**Mus musculus Nmd3 60S ribosomal export protein NMD3 [Q99L48]**

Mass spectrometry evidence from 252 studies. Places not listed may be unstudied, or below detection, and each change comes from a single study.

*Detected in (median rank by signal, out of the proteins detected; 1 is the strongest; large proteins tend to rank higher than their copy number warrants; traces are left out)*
• immortalized macrophages | no. 810 of 4900 (1 study)
• B16-F10 cells | no. 1400 of 7400 (1 study)
• spermatocytes | no. 1500 of 7000 (1 study)
• B16 cells | no. 1400 of 5600 (1 study)
• gastruloids | no. 1400 of 5000 (1 study)
• embryonic stem cells | no. 1400 of 5000 (25 studies, middle half 1100 to 1800)
• LLC cells | no. 1500 of 5500 (1 study)
• small cell lung cancer cells | no. 1600 of 5700 (1 study)
• NSC-34 cells | no. 1700 of 6300 (1 study)
• E0771 cells | no. 1600 of 6000 (1 study)
• quadriceps muscle | no. 1500 of 4700 (2 studies, 740 to 2200)
• spermatogonia | no. 1700 of 5900 (2 studies, 1600 to 1700)
• KPK cells | no. 1300 of 3700 (1 study)
• tenocytes | no. 1700 of 6200 (1 study)
• head | no. 1700 of 5800 (1 study)
• KP-1 cells | no. 1400 of 3600 (1 study)
• anterior presomitic mesoderm | no. 2100 of 7500 (1 study)
• CD8+ T cells | no. 2000 of 6700 (11 studies, middle half 1900 to 3000)
• somites | no. 2100 of 7500 (1 study)
• retinal progenitor cells | no. 1700 of 4700 (1 study)
• BV-2 cells | no. 2100 of 7100 (2 studies, 1800 to 2400)
• Neuro-2a cells | no. 2100 of 6900 (3 studies, 2100 to 4400)
• activated B cells | no. 2300 of 7800 (2 studies, 2100 to 2400)
• posterior presomitic mesoderm | no. 2200 of 7400 (1 study)
• round spermatids | no. 2000 of 6100 (2 studies)
• embryo head | no. 2300 of 7400 (1 study)
• MutuDC cells | no. 2100 of 6400 (1 study)
• spinal cord neural stem cells | no. 2000 of 5400 (1 study)
• blood progenitor cells | no. 2500 of 8300 (1 study)
• ML-1 cells | no. 2300 of 7000 (1 study)
• pluripotent stem cells | no. 2400 of 7000 (1 study)
• cortical astrocytes | no. 2300 of 6500 (1 study)
• primary myoblasts | no. 2200 of 6000 (1 study)
• MH22a cells | no. 2300 of 6300 (1 study)
• lymph node T cells | no. 2500 of 7000 (1 study)
• pancreatic cancer cells | no. 2500 of 7100 (1 study)
• N9 microglia | no. 2400 of 6300 (1 study)
• cytotoxic T cells | no. 2400 of 6600 (5 studies, 1900 to 2600)
• embryo | no. 2200 of 5400 (2 studies, 2000 to 2500)
• Ba/F3 cells | no. 2200 of 4900 (3 studies, 1900 to 2400)
• lung adenocarcinoma cells | no. 2300 of 5500 (1 study)
• IMG microglial cells | no. 2800 of 7700 (2 studies, 2300 to 3300)
• neuroblastoma tumor | no. 2900 of 8200 (2 studies, 2700 to 3100)
• podocytes | no. 2800 of 7400 (1 study)
• embryonic fibroblasts | no. 2600 of 6400 (21 studies, middle half 1700 to 3000)
• activated CD4+ T cells | no. 2200 of 4600 (2 studies)
• CGR8 cells | no. 2500 of 6000 (1 study)
• preCFU-E bone marrow progenitors | no. 2200 of 4400 (1 study)
• testis | no. 2700 of 6600 (6 studies, 1600 to 3500)
• NIH-3T3 cells | no. 2500 of 5700 (5 studies, 1600 to 3200)
• adipose tissue | no. 2700 of 6500 (1 study)
• RAW264.7 cells | no. 2500 of 5500 (2 studies, 1600 to 3400)
• MPC3 cells | no. 1700 of 2500 (1 study)
• blood myeloid cells | no. 2600 of 6000 (1 study)
• BMA3.1A7 cells | no. 2600 of 5500 (1 study)
• muscle satellite cells | no. 1800 of 2700 (1 study)
• AML12 cells | no. 2600 of 5600 (2 studies, 1600 to 3500)
• Pfa1 cells | no. 2200 of 4100 (1 study)
• kidney medullary cells | no. 2300 of 4200 (1 study)
• J774A.1 cells | no. 2700 of 5900 (1 study)
• CLU177 cells | no. 2300 of 4100 (1 study)
• cancer-associated fibroblasts | no. 2700 of 5500 (1 study)
• neural stem cells | no. 2800 of 6000 (2 studies, 1500 to 4200)
• pericytes | no. 2600 of 5000 (1 study)
• immortalized bone marrow-derived macrophages | no. 2600 of 5100 (3 studies, 2100 to 2800)
• B cells | no. 3100 of 6800 (2 studies, 2300 to 3800)
• T cells | no. 3100 of 6800 (2 studies, 3000 to 3100)
• Hepa 1-6 cells | no. 3000 of 6100 (2 studies, 2700 to 3300)
• muscle stem cells | no. 3200 of 6900 (1 study)
• MIN6 cells | no. 3500 of 8300 (1 study)
• iKras PDAC cells | no. 2800 of 5100 (1 study)
• hepatocytes | no. 3400 of 7700 (2 studies, 2100 to 4700)
• blastocyst | no. 2800 of 5100 (2 studies, 2600 to 2900)
• hematopoietic progenitor cells | no. 3200 of 6600 (1 study)
• mIMCD-3 cells | no. 2800 of 5100 (2 studies, 2100 to 3600)
• MII oocytes | no. 2900 of 5200 (2 studies, 2400 to 3400)
• Th2 cells | no. 3400 of 7200 (2 studies, 2700 to 4100)
• CD4+ T cells | no. 3400 of 7100 (6 studies, 2000 to 3600)
• fibroblasts | no. 3200 of 6400 (2 studies, 2800 to 3700)
• naive CD8+ T cells | no. 2800 of 4700 (2 studies, 2200 to 3400)
• Hoxb8 progenitor cells | no. 2800 of 4800 (1 study)
• NCU10K cells | no. 2500 of 3600 (1 study)
• LM3 cells | no. 3100 of 5800 (1 study)
• C2C12 cells | no. 3200 of 6100 (2 studies, 2800 to 3600)
• T-cell blasts | no. 2700 of 4100 (1 study)
• prefrontal cortex | no. 3300 of 6400 (1 study)
• bone marrow pro/pre-B cells | no. 2800 of 4200 (1 study)
• pancreatic cancer organoids | no. 3100 of 5100 (1 study)
• pancreatic epithelial cells | no. 3200 of 5400 (1 study)
• heart | no. 3100 of 4900 (2 studies, 1800 to 4400)
• hepatoma cells | no. 4200 of 8600 (1 study)
• hypothalamus | no. 3800 of 7100 (2 studies, 2800 to 4800)
• colon epithelial cells | no. 3600 of 6200 (2 studies, 1900 to 5200)
• ovary | no. 4100 of 7900 (1 study)
• pancreas | no. 4000 of 7400 (2 studies, 3300 to 4700)
• microglia | no. 3800 of 6600 (4 studies, 1700 to 6400)
• liver | no. 3800 of 6500 (23 studies, middle half 3200 to 4400)
• cortical neurons | no. 4400 of 8600 (1 study)
• mini-oocytes | no. 3700 of 6000 (1 study)
• spinal cord macrophages | no. 4500 of 8400 (1 study)
• pancreatic islets | no. 4600 of 8500 (2 studies, 4200 to 5000)
• intestinal epithelial cells | no. 4300 of 7300 (1 study)
• kidney | no. 4100 of 6700 (5 studies, 3400 to 5200)
• γδT17 cells | no. 3900 of 6100 (1 study)
• retina | no. 4100 of 6500 (2 studies, 3900 to 4300)
• bone marrow-derived macrophages | no. 4300 of 7100 (4 studies, 3300 to 5100)
• splenic red pulp macrophages | no. 4300 of 6400 (1 study)
• spleen | no. 4900 of 8200 (6 studies, 4500 to 5400)
• spinal cord stem cell cultures | no. 4800 of 7700 (1 study)
• colon | no. 5300 of 9400 (2 studies, 5000 to 5500)
• gonadal white adipocytes | no. 4800 of 7600 (1 study)
• colon epithelium (Mus musculus with Citrobacter rodentium) | no. 4400 of 6300 (1 study)
• kidney tubules | no. 4500 of 6600 (1 study)
• stomach | no. 4900 of 7700 (1 study)
• brain | no. 5000 of 7800 (5 studies, 1400 to 5500)
• cultured microglia | no. 4800 of 7000 (1 study)
• primary neurons | no. 5500 of 9200 (1 study)
• glomeruli | no. 5700 of 9700 (1 study)
• lung | no. 5600 of 9100 (3 studies, 4000 to 6000)
• striatum | no. 5500 of 8800 (1 study)
• hippocampus | no. 5600 of 8400 (1 study)
• hippocampal neurons | no. 5500 of 8000 (1 study)
• thoracic aorta | no. 5500 of 7900 (1 study)
• kidney glomerulus | no. 5900 of 8800 (1 study)
• cerebral cortex | no. 5900 of 8600 (1 study)

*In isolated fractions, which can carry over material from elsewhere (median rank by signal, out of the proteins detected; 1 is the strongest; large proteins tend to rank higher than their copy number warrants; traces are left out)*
• cerebral cortex, cytosol | no. 470 of 8200 (1 study)
• MC3T3-E1 cells, matrix vesicles | no. 280 of 1600 (1 study)
• cerebral cortex, synaptosomes | no. 640 of 8100 (1 study)
• hippocampus, cytosol | no. 770 of 7800 (1 study)
• testis, 80S ribosomes | no. 380 of 1400 (1 study)
• embryonic stem cells, nucleus | no. 1100 of 6700 (1 study)
• embryonic stem cells, chromatin | no. 2300 of 7900 (1 study)

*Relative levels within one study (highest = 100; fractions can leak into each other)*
• brain 100, liver 12, kidney 12
• blastocyst 100, 8-cell embryo 86, morula 77, MII oocytes 60, down to late 1-cell embryo 46
• BV-2 cells 100, cultured microglia 14, microglia 9
• fractions of neural stem cells: cytosol 100, whole 83, nucleus 31

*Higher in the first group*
• 50 uM H2O2 for 12 h vs untreated [mouse 661W photoreceptor-derived cells]: 1.4× (n=3)
• LPS + IL-4 stimulation vs naive [primary B cells from mouse lymph nodes, activated in culture]: 4.6× (n=3)
• activated vs naive [primary B cells from mouse lymph nodes]: 3.4× (n=3)
• LPS and IL-4 (24 h) vs naive [CD19+ B cells sorted from lymph nodes of adult C57BL/6 mice]: 3.3× (n=3)
• anti-CD40 + IL-4 (40 h) vs naive [B cells purified from lymph nodes of adult C57BL/6 mice]: 1.8× (n=3)
• anti-IgM (40 h) vs naive [B cells purified from lymph nodes of adult C57BL/6 mice]: 2.4× (n=3)
• anti-IgM + anti-CD40 (40 h) vs naive [B cells purified from lymph nodes of adult C57BL/6 mice]: 3× (n=3)
• anti-IgM + anti-CD40 + IL-4 (40 h) vs naive [B cells purified from lymph nodes of adult C57BL/6 mice]: 2.6× (n=3)
• anti-IgM + IL-4 (40 h) vs naive [B cells purified from lymph nodes of adult C57BL/6 mice]: 2× (n=3)
• blastocyst vs full-grown oocyte [blastocysts from C57BL/6J female x PWK/PhJ male mice, cultured in vitro from 8-cell embryos vs full-grown oocytes of C57BL/6J female mice]: quantified only in Blastocyst (n=2)
• CD3/CD28 activation for 24 h vs non-stimulated, empty vector [primary CD4+ T cells from mice transduced with an empty vector]: 1.9× (n=4)
• CD3/CD28 activation for 48 h vs non-stimulated, empty vector [primary CD4+ T cells from mice transduced with an empty vector]: 2× (n=4)
• CD3/CD28 stimulation for 48 h vs not stimulated, Foxk1 knockout [CD8+ T cells from wild-type mice]: 3.5× (n=4)
• day 3 vs day 0 of reprogramming, wild-type [mouse embryonic fibroblasts and early iPSC colonies during reprogramming with Yamanaka factors]: 2× (n=3)
• day 3 vs day 0 of reprogramming, CYLD-deficient [mouse embryonic fibroblasts and early iPSC colonies during reprogramming with Yamanaka factors]: 2.1× (n=3)
• 48 h of epiblast-like cell induction vs untreated [mouse embryonic stem cells (E14TG2a) differentiated towards epiblast-like cells]: 1.7× (n=4)
• 72 h of epiblast-like cell induction vs untreated [mouse embryonic stem cells (E14TG2a) differentiated towards epiblast-like cells]: 1.7× (n=4)
• serum/LIF steady state vs 2iL ground state [mouse E14Tg2a embryonic stem cells]: 2× (n=3)
• 2iL to serum/LIF for 3 days vs 2iL [mouse E14Tg2a embryonic stem cells]: 1.8× (n=3)
• 2iL to serum/LIF for 7 days vs 2iL [mouse E14Tg2a embryonic stem cells]: 1.7× (n=3)
• RAPIDASH eluate vs sucrose cushion pellet [ribosome-associated proteins enriched by RAPIDASH from mouse E14 embryonic stem cells vs ribosome-containing sucrose cushion pellet from mouse E14 embryonic stem cells]: 1.4× (n=3)
• Pam3CSK4 priming then transfected Kdo2-lipid A vs untreated [immortalized bone-marrow-derived macrophages from mice]: 1.8× (n=3)
• LPS (6 h) vs untreated [immortalized mouse macrophages (wild type)]: 1.9× (n=3)
• LPS (24 h) vs untreated [immortalized mouse macrophages (wild type)]: 1.6× (n=3)
• LPS (6 h) vs untreated, in MARCKS knockout cells [immortalized mouse macrophages with CRISPR MARCKS knockout]: 1.8× (n=3)
• LPS (24 h) vs untreated, in MARCKS knockout cells [immortalized mouse macrophages with CRISPR MARCKS knockout]: 1.6× (n=3)
• wild-type Citrobacter rodentium infection vs uninfected [intestinal epithelial cells isolated from the colon of mice]: 1.4× (n=2)
• low arginine vs normal arginine medium, both with DMSO [mouse MBEC4 brain microvascular endothelial cells]: 1.8× (n=3)
• low arginine vs normal arginine medium, both with GCN2iB [mouse MBEC4 brain microvascular endothelial cells]: 1.7× (n=3)
• APP NL-G-F knock-in vs wild type, 12 months old [CD11b-positive microglia isolated from cerebrum of mice]: 1.8× (n=3)
• 24 h activation with anti-CD3/CD28 vs resting, young mice [naive CD4+ T cells purified from spleens of mice]: 4.5× (n=3)
• cycloheximide vs control [mouse NIH/3T3 fibroblasts]: 1.9× (n=4)
• postnatal day 15 vs day 10 [oocytes isolated from mouse ovaries]: 5.5× (n=6)

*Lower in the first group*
• rapamycin vs no rapamycin, both with anti-IgM + anti-CD40 + IL-4 [primary B cells from mouse lymph nodes, activated in culture]: 1.8× (n=3)
• quizartinib (24 h) vs untreated [mouse Ba/F3 cells expressing FLT3-ITD with the insertion in the juxtamembrane domain]: 1.6× (n=4)
• midostaurin (100 nM, 24 h) vs untreated [subcellular fractions of mouse Ba/F3 cells expressing FLT3-ITD in the juxtamembrane domain]: 1.8× (n=3)
• cycloheximide vs none, during 4.5 h anti-CD3 restimulation, wild type [in vitro activated cytotoxic T lymphocytes from mouse, maintained in IL-2]: 1.5× (n=4)
• 2i + LIF medium vs serum + LIF medium [chromatin purified by SPACE from 46C mouse embryonic stem cells]: 1.7× (n=2)
• day 4 neutrophils vs day 0 progenitors, control cells [neutrophils differentiated from mouse Hoxb8 cells for 4 days vs mouse Hoxb8 cell-derived progenitors, before differentiation]: quantified only in d0 control (n=3)
• Neisseria OMVs (50 µg/mL, 24 h) vs PBS [mouse macrophages in culture]: 2× (n=3)
• IL-4 vs untreated [cultured primary mouse mast cells]: 1.5× (n=4)
• day 21 vs day 7 of osteogenic differentiation [matrix vesicles isolated from extracellular matrix of MC3T3-E1 mouse osteoblast cultures]: 2.5× (n=3)
• early pachytene vs zygotene spermatocytes [sorted male germ cells from mouse testis]: 1.5× (n=3)

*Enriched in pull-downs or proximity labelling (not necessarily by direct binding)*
• HA ribosome pull-down vs control without HA, sham surgery [TRAP eluates from hearts of RiboTag mice]: quantified only in Sham HA (n=4)
• HA ribosome pull-down vs control without HA, after transverse aortic constriction [TRAP eluates from hearts of RiboTag mice]: quantified only in TAC HA (n=4)
• HRP-coated E. coli phagosome labeling vs unlabeled E. coli control [phagosome lumen proximity-labeling pull-downs from immortalized mouse bone marrow-derived macrophages]: quantified only in HRP E. coli (n=3)

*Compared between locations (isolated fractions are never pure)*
• kidney vs brain [Mus musculus]: 8.3× lower (n=2)
• liver vs brain [Mus musculus]: 8× lower (n=2)
• liver vs brain [Mus musculus]: 1.6× higher (n=2)
• nucleus vs whole cell input [mouse neural stem cells]: 2.4× lower (n=4)
• nucleus vs cytosol [mouse neural stem cells]: 3.3× lower (n=4)
• preCFU-E vs preMegE, both wild type [Mus musculus]: 2.3× higher (n=3)

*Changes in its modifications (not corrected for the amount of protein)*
• S468 phosphorylation (Q99L48): quizartinib (24 h) vs untreated [mouse Ba/F3 cells expressing FLT3-ITD with the insertion in the juxtamembrane domain]: 2.4× lower (n=4)
• S468 phosphorylation (Q99L48): HBSS starvation (1 h) vs fed DMEM, in ULK1-re-expressing cells [ULK1/ULK2 double knockout mouse embryonic fibroblasts]: 2.1× higher (n=5)
• S468 phosphorylation (Q99L48): 72 h of epiblast-like cell induction vs untreated [mouse embryonic stem cells (E14TG2a) differentiated towards epiblast-like cells]: 1.9× higher (n=4)
• S468 phosphorylation (Q99L48): day 3 vs day 1 after plating, Erk1 R84H [mouse NIH3T3 cell clones stably expressing human Erk1]: 2.3× lower (n=3)
• T433 phosphorylation (Q99L48): HBSS starvation (1 h) vs fed DMEM, in ULK1-re-expressing cells [ULK1/ULK2 double knockout mouse embryonic fibroblasts]: 2.3× higher (n=5)
• T433 phosphorylation (Q99L48): human ULK1 re-expression vs vector control, both starved in HBSS [ULK1/ULK2 double knockout mouse embryonic fibroblasts]: 2.4× lower (n=5)
• T433 phosphorylation (Q99L48): day 3 vs day 1 after plating, wild-type Erk1 [mouse NIH3T3 cell clones stably expressing human Erk1]: 2.1× lower (n=3)
• T433 phosphorylation (Q99L48): day 3 vs day 1 after plating, Erk1 R84H [mouse NIH3T3 cell clones stably expressing human Erk1]: 3.4× lower (n=3)
• T470 phosphorylation (Q99L48): dexamethasone vs untreated, both insulin-stimulated [mouse 3T3-L1 adipocytes differentiated in culture]: 1.7× lower (n=4)
• T470 phosphorylation (Q99L48): dexamethasone vs untreated, both unstimulated [mouse 3T3-L1 adipocytes differentiated in culture]: 1.8× lower (n=4)
• T470 phosphorylation (Q99L48): quizartinib (24 h) vs untreated [mouse Ba/F3 cells expressing FLT3-ITD with the insertion in the juxtamembrane domain]: 3× lower (n=4)
• T470 phosphorylation (Q99L48): HBSS starvation (1 h) vs fed DMEM, in ULK1-re-expressing cells [ULK1/ULK2 double knockout mouse embryonic fibroblasts]: 1.9× higher (n=5)
• T470 phosphorylation (Q99L48): 72 h of epiblast-like cell induction vs untreated [mouse embryonic stem cells (E14TG2a) differentiated towards epiblast-like cells]: 2× higher (n=4)
• T470 phosphorylation (Q99L48): 32 °C vs 37 °C, both in 350 mOsm/l medium [quiescent primary lung fibroblasts from mice, grown to confluence in culture]: 1.4× lower (n=2)
• T470 phosphorylation (Q99L48): day 3 vs day 1 after plating, wild-type Erk1 [mouse NIH3T3 cell clones stably expressing human Erk1]: 2.4× lower (n=3)